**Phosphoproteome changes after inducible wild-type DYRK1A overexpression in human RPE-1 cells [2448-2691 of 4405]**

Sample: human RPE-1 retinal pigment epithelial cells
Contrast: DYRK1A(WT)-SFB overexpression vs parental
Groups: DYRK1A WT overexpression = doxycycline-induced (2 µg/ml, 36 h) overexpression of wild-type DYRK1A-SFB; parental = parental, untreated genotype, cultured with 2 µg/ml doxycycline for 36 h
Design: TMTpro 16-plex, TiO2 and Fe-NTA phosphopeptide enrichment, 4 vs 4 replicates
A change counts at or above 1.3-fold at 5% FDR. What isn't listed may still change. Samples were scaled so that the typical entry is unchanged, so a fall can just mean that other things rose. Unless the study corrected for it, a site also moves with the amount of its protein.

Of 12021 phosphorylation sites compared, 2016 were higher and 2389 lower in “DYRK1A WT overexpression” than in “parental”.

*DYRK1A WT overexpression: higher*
Protein S100-A11 (S100A11 S5) [P31949]: 1.6×; ATP-binding cassette sub-family F member 1 (ABCF1 S292) [Q8NE71]: 1.6×; Lebercilin (LCA5 S686) [Q86VQ0]: 1.6×; Calcium/calmodulin-dependent protein kinase kinase 2 (CAMKK2 S511) [Q96RR4]: 1.6×; Myosin light chain kinase, smooth muscle (MYLK T883) [Q15746]: 1.6×; Coiled-coil domain-containing protein 167 (CCDC167 S42) [Q9P0B6]: 1.6×; BRCA2-interacting transcriptional repressor EMSY (EMSY S168) [Q7Z589]: 1.6×; N(6)-adenosine-methyltransferase catalytic subunit METTL3 (METTL3 S43) [Q86U44]: 1.6×; G-protein coupled receptor 39 (GPR39 S396) [O43194]: 1.6×; Chromobox protein homolog 2 (CBX2 T84 and/or S90) [Q14781]: 1.6×; 182 kDa tankyrase-1-binding protein (TNKS1BP1 S1158) [Q9C0C2]: 1.6×; Ran-binding protein 10 (RANBP10 S369) [A0A0D9SEU5]: 1.6×; Catenin delta-1 (CTNND1 S864) [O60716]: 1.6×; Rho GTPase-activating protein 12 (ARHGAP12 S215) [Q8IWW6]: 1.6×; Actin-binding LIM protein 1 (ABLIM1 S116) [J3QSX6]: 1.6×; Catenin delta-1 (CTNND1 S252) [O60716]: 1.6×; Autophagy-related protein 9A (ATG9A S14) [Q7Z3C6]: 1.6×; Solute carrier family 2, facilitated glucose transporter member 1 (SLC2A1 S465) [P11166]: 1.6×.
Ribosome biogenesis regulatory protein homolog (RRS1 S5) [Q15050]: 1.6×; A-kinase anchor protein 5 (AKAP5 S22) [P24588]: 1.6×; Actin filament-associated protein 1 (AFAP1 S548) [Q8N556]: 1.6×; Retinoblastoma-like protein 2 (RBL2 T986) [Q08999]: 1.6×; Calnexin (CANX S583) [P27824]: 1.6×; Chromodomain-helicase-DNA-binding protein 8 (CHD8 S2046) [Q9HCK8]: 1.6×; Src substrate cortactin (CTTN S438) [Q14247]: 1.6×; Serpin B6 (SERPINB6 S151) [P35237]: 1.6×; Myosin phosphatase Rho-interacting protein (MPRIP S619) [Q6WCQ1]: 1.6×; Chromodomain-helicase-DNA-binding protein 9 (CHD9 S550) [Q3L8U1]: 1.6×; Scavenger receptor class F member 2 (SCARF2 S651) [A0A096LNX8]: 1.6×; Zinc finger CCCH-type antiviral protein 1 (ZC3HAV1 S275) [Q7Z2W4]: 1.6×; Nectin-2 (NECTIN2 T410) [Q92692]: 1.6×; Acetyl-coenzyme A synthetase, cytoplasmic (ACSS2 S30) [Q9NR19]: 1.6×; Neuroblast differentiation-associated protein AHNAK (AHNAK S5752) [Q09666]: 1.6×; Pleckstrin homology-like domain family B member 2 (PHLDB2 S489) [Q86SQ0]: 1.6×; GRIP and coiled-coil domain-containing protein 2 (GCC2 S236) [Q8IWJ2]: 1.6×; Fibronectin type-III domain-containing protein 3A (FNDC3A S202) [Q9Y2H6]: 1.6×.
Chromobox protein homolog 2 (CBX2 S88) [Q14781]: 1.6×; Zinc finger MYM-type protein 2 (ZMYM2 S838) [Q9UBW7]: 1.6×; E3 ubiquitin-protein ligase PDZRN3 (PDZRN3 S774) [Q9UPQ7]: 1.6×; Partitioning defective 3 homolog B (PARD3B S656) [A0A087WZG6]: 1.6×; Far upstream element-binding protein 2 (KHSRP S480) [Q92945]: 1.6×; Transmembrane protein 237 (TMEM237 S49) [Q96Q45]: 1.6×; Tetratricopeptide repeat protein 7A (TTC7A S182) [Q9ULT0]: 1.6×; Protein odd-skipped-related 1 (OSR1 S142) [Q8TAX0]: 1.6×; Valine--tRNA ligase (VARS S446) [A0A140T936]: 1.6×; Bcl-2-like protein 12 (BCL2L12 S29 and/or T33) [Q9HB09]: 1.6×; Thyroid hormone receptor-associated protein 3 (THRAP3 S575) [Q9Y2W1]: 1.6×; Protein phosphatase Slingshot homolog 2 (SSH2 S487) [Q76I76]: 1.6×; Bridge-like lipid transfer protein family member 1 (BLTP1 S2603) [Q2LD37]: 1.6×; Glycogen synthase kinase-3 beta (GSK3B S389) [P49841]: 1.6×; Sortilin (SORT1 S825) [Q99523]: 1.6×; Voltage-dependent calcium channel beta subunit-associated regulatory protein (CBARP S299) [Q8N350]: 1.6×; Inactive rhomboid protein 2 (RHBDF2 S113) [Q6PJF5]: 1.6×; MICAL-like protein 2 (MICALL2 S125) [Q8IY33]: 1.6×.
Midasin (MDN1 S4538) [Q9NU22]: 1.6×; Integrin alpha-5 (ITGA5 S127) [P08648]: 1.6×; BRISC and BRCA1-A complex member 1 (BABAM1 S29) [Q9NWV8]: 1.6×; Low-density lipoprotein receptor-related protein 10 (LRP10 S585) [Q7Z4F1]: 1.6×; Inactive tyrosine-protein kinase PEAK1 (PEAK1 S792) [Q9H792]: 1.6×; 182 kDa tankyrase-1-binding protein (TNKS1BP1 S1533) [Q9C0C2]: 1.6×; Epidermal growth factor receptor kinase substrate 8 (EPS8 T223) [Q12929]: 1.6×; Cadherin EGF LAG seven-pass G-type receptor 1 (CELSR1 S3009) [Q9NYQ6]: 1.6×; Rho GTPase-activating protein 6 (ARHGAP6 S667 and/or S673) [O43182]: 1.6×; Regulator of microtubule dynamics protein 3 (RMDN3 S46) [Q96TC7]: 1.6×; Fatty acid synthase (FASN S207) [P49327]: 1.6×; Microtubule-associated protein 1A (MAP1A Y120) [P78559]: 1.6×; Kelch repeat and BTB domain-containing protein 11 (KBTBD11 S107) [O94819]: 1.6×; Tether containing UBX domain for GLUT4 (ASPSCR1 S500) [Q9BZE9]: 1.6×; Amyloid beta precursor like protein 2 (APLP2 Y750) [Q06481]: 1.6×; Glycogen [starch] synthase, muscle (GYS1 S645) [P13807]: 1.6×; Serine incorporator 1 (SERINC1 T352) [Q9NRX5]: 1.6×; Protein enabled homolog (ENAH T489) [Q8N8S7]: 1.6×.
Golgi resident protein GCP60 (ACBD3 S54) [Q9H3P7]: 1.6×; Ubiquitin carboxyl-terminal hydrolase MINDY-2 (MINDY2 S62) [Q8NBR6]: 1.6×; CLIP-associating protein 1 (CLASP1 S559) [Q7Z460]: 1.6×; Sphingosine-1-phosphate phosphatase 1 (SGPP1 S112) [Q9BX95]: 1.6×; Major vault protein (MVP S876) [Q14764]: 1.6×; Nuclear envelope pore membrane protein POM 121 (POM121 S179) [Q96HA1]: 1.6×; Catenin delta-1 (CTNND1 S268) [O60716]: 1.6×; La-related protein 1 (LARP1 T724) [Q6PKG0]: 1.6×; Formin-2 (FMN2 S499) [Q9NZ56]: 1.6×; Zyxin (ZYX S308) [Q15942]: 1.6×; Epidermal growth factor receptor substrate 15-like 1 (EPS15L1 S229) [Q9UBC2]: 1.6×; Rho guanine nucleotide exchange factor 11 (ARHGEF11 T254) [O15085]: 1.6×; Nuclear autoantigen Sp-100 (SP100 S18) [P23497]: 1.6×; Delta-1-pyrroline-5-carboxylate synthase (ALDH18A1 S429) [P54886]: 1.6×; Eukaryotic elongation factor 2 kinase (EEF2K S500) [O00418]: 1.6×; Arf-GAP with SH3 domain, ANK repeat and PH domain-containing protein 1 (ASAP1 S428) [Q9ULH1]: 1.5×; Acetyl-CoA carboxylase 1 (ACACA S25) [Q13085]: 1.5×; Multidrug resistance-associated protein 1 (ABCC1 S918) [P33527]: 1.5×.
YTH domain-containing protein 1 (YTHDC1 S318) [Q96MU7]: 1.5×; Actin-binding LIM protein 3 (ABLIM3 S388) [O94929]: 1.5×; Ral GTPase-activating protein subunit alpha-1 (RALGAPA1 S860) [Q6GYQ0]: 1.5×; Scavenger receptor class F member 2 (SCARF2 S742) [A0A096LNX8]: 1.5×; Kinase suppressor of Ras 1 (KSR1 T404) [Q8IVT5]: 1.5×; Dystrophin (DMD S3623) [P11532]: 1.5×; Little elongation complex subunit 2 (ICE2 S455) [Q659A1]: 1.5×; MAP7 domain-containing protein 3 (MAP7D3 T186) [Q8IWC1]: 1.5×; Putative RNA polymerase II subunit B1 CTD phosphatase RPAP2 (RPAP2 S429) [Q8IXW5]: 1.5×; Major vault protein (MVP S873) [Q14764]: 1.5×; Neuroblast differentiation-associated protein AHNAK (AHNAK T545) [Q09666]: 1.5×; Insulin receptor substrate 2 (IRS2 S731) [Q9Y4H2]: 1.5×; Non-specific serine/threonine protein kinase (CDC42BPA S1721) [Q5VT25]: 1.5×; Sodium bicarbonate cotransporter 3 (SLC4A7 S1176) [Q9Y6M7]: 1.5×; E3 UFM1-protein ligase 1 (UFL1 S458) [O94874]: 1.5×; Fasciculation and elongation protein zeta-2 (FEZ2 S205) [Q9UHY8]: 1.5×; Golgin subfamily A member 4 (GOLGA4 S71) [Q13439]: 1.5×; Large ribosomal subunit protein eL15 (RPL15 S34) [P61313]: 1.5×.
Protein phosphatase 1 regulatory subunit 29 (ELFN2 S451) [Q5R3F8]: 1.5×; Insulin receptor substrate 2 (IRS2 S1203) [Q9Y4H2]: 1.5×; E3 ubiquitin-protein ligase Praja-1 (PJA1 T277) [Q8NG27]: 1.5×; RNA-binding protein with multiple splicing (RBPMS S14) [Q93062]: 1.5×; Serine/threonine-protein kinase 11-interacting protein (STK11IP S773) [Q8N1F8]: 1.5×; TRAF family member-associated NF-kappa-B activator (TANK S129) [Q92844]: 1.5×; Serine/threonine-protein kinase 25 (STK24 T184) [Q9Y6E0]: 1.5×; Interleukin enhancer-binding factor 2 (ILF2 S68) [Q12905]: 1.5×; Sodium bicarbonate cotransporter 3 (SLC4A7 S1213) [Q9Y6M7]: 1.5×; La-related protein 1B (LARP1B S363) [Q659C4]: 1.5×; Formin-2 (FMN2 S482) [Q9NZ56]: 1.5×; Probable ATP-dependent RNA helicase DDX6 (DDX6 S462) [P26196]: 1.5×; PALM2-AKAP2 fusion protein (PALM2AKAP2 S692) [Q9Y2D5]: 1.5×; Echinoderm microtubule-associated protein-like 3 (EML3 S889) [Q32P44]: 1.5×.

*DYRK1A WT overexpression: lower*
E3 ubiquitin-protein ligase UHRF2 (UHRF2 S683) [Q96PU4]: 1.8×; TAR DNA-binding protein 43 (TARDBP S292) [Q13148]: 1.8×; Transcriptional-regulating factor 1 (TRERF1 S145) [Q96PN7]: 1.8×; Probable tRNA (uracil-O(2)-)-methyltransferase (TRMT44 S78) [Q8IYL2]: 1.8×; Pinin (PNN S68) [Q9H307]: 1.8×; MAP7 domain-containing protein 1 (MAP7D1 T21) [Q3KQU3]: 1.8×; Rho GTPase-activating protein 7 (DLC1 S526) [Q96QB1]: 1.8×; Transforming acidic coiled-coil-containing protein 2 (TACC2 S2256) [O95359]: 1.8×; Serine/threonine-protein phosphatase 1 regulatory subunit 10 (PPP1R10 S247) [Q96QC0]: 1.8×; Membrane-associated guanylate kinase, WW and PDZ domain-containing protein 3 (MAGI3 S659) [Q5TCQ9]: 1.8×; Serine/arginine repetitive matrix protein 1 (SRRM1 S10) [Q8IYB3]: 1.8×; WD repeat-containing protein 62 (WDR62 S33) [O43379]: 1.8×; Cell division cycle protein 16 homolog (CDC16 T581) [Q13042]: 1.8×; Poly(rC)-binding protein 1 (PCBP1 S173) [Q15365]: 1.8×.
Forkhead box protein C2 (FOXC2 S219) [Q99958]: 1.8×; Breakpoint cluster region protein (BCR S356) [P11274]: 1.8×; Aspartyl/asparaginyl beta-hydroxylase (ASPH S29) [Q12797]: 1.8×; GRB10-interacting GYF protein 2 (GIGYF2 S139) [Q6Y7W6]: 1.8×; Neuron navigator 2 (NAV2 S288) [A0A0A0MTL4]: 1.8×; Exocyst complex component 1 (EXOC1 S473) [Q9NV70]: 1.8×; PEST proteolytic signal-containing nuclear protein (PCNP S156) [Q8WW12]: 1.8×; Ras and Rab interactor 1 (RIN1 S292) [Q13671]: 1.8×; Nuclear receptor coactivator 5 (NCOA5 S21) [Q9HCD5]: 1.8×; Heterogeneous nuclear ribonucleoprotein M (HNRNPM S633) [A0A087X0X3]: 1.8×; Zinc finger and BTB domain-containing protein 21 (ZBTB21 S435) [Q9ULJ3]: 1.8×; Nuclear-interacting partner of ALK (ZC3HC1 S335) [Q86WB0]: 1.8×; Coiled-coil domain-containing protein 137 (CCDC137 S19) [Q6PK04]: 1.8×; Protein polybromo-1 (PBRM1 S505) [Q86U86]: 1.8×.
mRNA-decapping enzyme 1B (DCP1B S511) [Q8IZD4]: 1.8×; Programmed cell death protein 4 (PDCD4 S76) [Q53EL6]: 1.8×; Stathmin (STMN1 S46) [P16949]: 1.8×; YEATS domain-containing protein 2 (YEATS2 S627) [Q9ULM3]: 1.8×; Serine/threonine-protein kinase 26 (STK26 S415) [Q9P289]: 1.8×; TBC1 domain family member 4 (TBC1D4 S370) [O60343]: 1.8×; Telomere length regulation protein TEL2 homolog (TELO2 S836) [Q9Y4R8]: 1.8×; Multiple myeloma tumor-associated protein 2 (MMTAG2 S177) [Q9BU76]: 1.8×; Coiled-coil domain-containing protein 85A (CCDC85A S369) [Q96PX6]: 1.8×; G protein-regulated inducer of neurite outgrowth 1 (GPRIN1 S75) [Q7Z2K8]: 1.8×; Centrosomal protein CCDC61 (CCDC61 S373 and/or S376) [Q9Y6R9]: 1.8×; Myeloid leukemia factor 2 (MLF2 S216) [Q15773]: 1.8×; Cytoplasmic dynein 1 light intermediate chain 2 (DYNC1LI2 S194) [O43237]: 1.8×; Centrosomal protein of 170 kDa (CEP170 S1198) [Q5SW79]: 1.8×.
SAP30-binding protein (SAP30BP S104) [Q9UHR5]: 1.8×; Filamin-C (FLNC S2182) [Q14315]: 1.8×; Protein FAM207A (FAM207A T34) [C9JJU7]: 1.8×; Growth factor receptor-bound protein 10 (GRB10 S104) [Q13322]: 1.8×; ATP-dependent RNA helicase DDX3X (DDX3X S594) [O00571]: 1.8×; Kinesin-like protein KIF13A (KIF13A S1529) [Q9H1H9]: 1.8×; Serine/threonine-protein kinase WNK4 (WNK4 S680) [Q96J92]: 1.8×; Protein phosphatase 1 regulatory subunit 12C (PPP1R12C S427) [Q9BZL4]: 1.8×; Zinc finger protein 414 (ZNF414 S296) [Q96IQ9]: 1.8×; Exportin-2 (CSE1L S377) [P55060]: 1.8×; SH3 domain-binding protein 4 (SH3BP4 S877) [Q9P0V3]: 1.8×; Zinc finger protein 267 (ZNF267 S230) [Q14586]: 1.8×; Nuclear protein MDM1 (MDM1 S314) [Q8TC05]: 1.8×; Nuclear pore membrane glycoprotein 210 (NUP210 T1844) [Q8TEM1]: 1.8×.
Centriolar coiled-coil protein of 110 kDa (CCP110 S366) [O43303]: 1.8×; Phosphofurin acidic cluster sorting protein 1 (PACS1 S495) [Q6VY07]: 1.8×; Nuclear mitotic apparatus protein 1 (NUMA1 S2031) [A0A087WY61]: 1.8×; Mediator of DNA damage checkpoint protein 1 (MDC1 T652) [Q14676]: 1.8×; WD repeat-containing protein 70 (WDR70 S638) [Q9NW82]: 1.8×; Oxysterol-binding protein-related protein 3 (OSBPL3 S11) [Q9H4L5]: 1.8×; High mobility group protein HMG-I/HMG-Y (HMGA1 S44) [P17096]: 1.8×; Heterogeneous nuclear ribonucleoproteins A2/B1 (HNRNPA2B1 S212) [P22626]: 1.8×; Matrin-3 (MATR3 S9) [P43243]: 1.8×; INO80 complex subunit E (INO80E T90) [Q8NBZ0]: 1.8×; GAS2-like protein 1 (GAS2L1 S470) [Q99501]: 1.8×; LIM domain only protein 7 (LMO7 T1048) [Q8WWI1]: 1.8×; Phosphatidylinositol 4-phosphate 3-kinase C2 domain-containing subunit alpha (PIK3C2A S108) [O00443]: 1.8×; Serine/threonine-protein kinase Nek1 (NEK1 S881) [Q96PY6]: 1.8×.
C-Jun-amino-terminal kinase-interacting protein 4 (SPAG9 T217) [O60271]: 1.8×; BAG family molecular chaperone regulator 3 (BAG3 T406) [O95817]: 1.8×; PH-interacting protein (PHIP S674) [Q8WWQ0]: 1.8×; Zinc finger protein with KRAB and SCAN domains 1 (ZKSCAN1 S208) [P17029]: 1.8×; E3 ubiquitin-protein ligase Topors (TOPORS S194) [Q9NS56]: 1.8×; Etoposide-induced protein 2.4 homolog (EI24 S326 and/or S330) [O14681]: 1.8×; Nuclear pore complex protein Nup93 (NUP93 S72) [Q8N1F7]: 1.8×; Rho guanine nucleotide exchange factor 40 (ARHGEF40 T1517) [Q8TER5]: 1.8×; Rho guanine nucleotide exchange factor 26 (ARHGEF26 S124) [Q96DR7]: 1.8×; Microtubule-associated protein 1B (MAP1B S1779) [P46821]: 1.8×; SR-related and CTD-associated factor 4 (SCAF4 T237) [O95104]: 1.8×; Mediator of RNA polymerase II transcription subunit 1 (MED1 S1433) [Q15648]: 1.8×; Zinc finger CCHC domain-containing protein 8 (ZCCHC8 T485) [Q6NZY4]: 1.8×; Mediator of DNA damage checkpoint protein 1 (MDC1 S1775) [Q14676]: 1.8×.
Zinc finger MYM-type protein 3 (ZMYM3 T826) [Q14202]: 1.8×; Polymerase delta-interacting protein 3 (POLDIP3 S44) [Q9BY77]: 1.8×; Tight junction protein ZO-2 (TJP2 T1027) [Q9UDY2]: 1.8×; Deoxynucleoside triphosphate triphosphohydrolase SAMHD1 (SAMHD1 S33) [Q9Y3Z3]: 1.8×; Zinc finger protein 202 (ZNF202 T465) [O95125]: 1.8×; Proteasome activator complex subunit 2 (PSME2 S10) [Q9UL46]: 1.8×; Ubiquitin carboxyl-terminal hydrolase 10 (USP10 S718) [Q14694]: 1.8×; Codanin-1 (CDAN1 S285) [Q8IWY9]: 1.8×; Transmembrane protein 245 (TMEM245 T36) [Q9H330]: 1.8×; Plectin (PLEC S1435) [Q15149]: 1.8×; Sister chromatid cohesion protein PDS5 homolog B (PDS5B S1334) [Q9NTI5]: 1.8×; Nuclear autoantigen Sp-100 (SP100 S476) [P23497]: 1.8×; SWI/SNF-related matrix-associated actin-dependent regulator of chromatin subfamily A member 4 (SMARCA4 S1417) [P51532]: 1.8×; Protein Wiz (WIZ S983) [O95785]: 1.8×.
Dynamin-1-like protein (DNM1L S616) [O00429]: 1.8×; Microtubule-associated protein (MAP4 T571) [P27816]: 1.8×; Retinoblastoma-associated protein (RB1 S37) [P06400]: 1.8×; SWI/SNF-related matrix-associated actin-dependent regulator of chromatin subfamily A containing DEAD/H box 1 (SMARCAD1 S132) [Q9H4L7]: 1.8×; EH domain-binding protein 1-like protein 1 (EHBP1L1 S964) [Q8N3D4]: 1.8×; Cortactin-binding protein 2 (CTTNBP2 S1524) [Q8WZ74]: 1.8×; Neuroblast differentiation-associated protein AHNAK (AHNAK S5769) [Q09666]: 1.8×; Heterogeneous nuclear ribonucleoprotein M (HNRNPM S637) [A0A087X0X3]: 1.8×; RNA-binding motif protein, X chromosome (RBMX S189) [P38159]: 1.8×; Transcription intermediary factor 1-beta (TRIM28 S697) [Q13263]: 1.8×; Chromodomain-helicase-DNA-binding protein 4 (CHD4 S1308) [Q14839]: 1.8×; NADPH--cytochrome P450 reductase (POR S63) [P16435]: 1.8×; Transcription cofactor vestigial-like protein 4 (VGLL4 S261) [Q14135]: 1.8×; Zinc finger protein with KRAB and SCAN domains 5 (ZKSCAN5 S335) [Q9Y2L8]: 1.8×.
Importin subunit alpha-1 (KPNA2 S55) [P52292]: 1.8×; Centrosomal protein of 131 kDa (CEP131 S78) [Q9UPN4]: 1.8×; Pericentriolar material 1 protein (PCM1 S69) [Q15154]: 1.8×; DNA/RNA-binding protein KIN17 (KIN S238) [O60870]: 1.8×; Replication factor C subunit 1 (RFC1 T110) [P35251]: 1.8×; Nestin (NES S746) [P48681]: 1.8×; Programmed cell death protein 4 (PDCD4 S94) [Q53EL6]: 1.8×; Fos-related antigen 1 (FOSL1 T267) [P15407]: 1.8×; Structural maintenance of chromosomes protein 4 (SMC4 S41) [Q9NTJ3]: 1.8×; Putative RNA-binding protein 15 (RBM15 S613) [Q96T37]: 1.8×.